CCG31673 – Glyoxylate reductase/hydroxypyruvate reductase in Drosophila melanogaster

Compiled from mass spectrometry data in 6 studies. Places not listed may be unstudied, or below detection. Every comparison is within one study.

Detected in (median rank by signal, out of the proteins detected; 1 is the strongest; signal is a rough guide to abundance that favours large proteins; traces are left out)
• prepupa | no. 1700 of 6900 (1 study)
• larva | no. 1600 of 5100 (2 studies, 1300 to 1800)
• head | no. 1600 of 5100 (2 studies, 1500 to 1700)
• flight muscle | no. 1300 of 2200 (1 study)
• midgut | no. 1400 of 2400 (1 study)

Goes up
• POLγ exonuclease-deficient mtDNA mutator vs tamas wild-type control [fat body of third instar Drosophila melanogaster larvae]: 1.6-fold (n=4)
• POLγ exonuclease-deficient mtDNA mutator vs tamas wild-type control [whole third instar Drosophila melanogaster larvae]: 1.7-fold (n=4)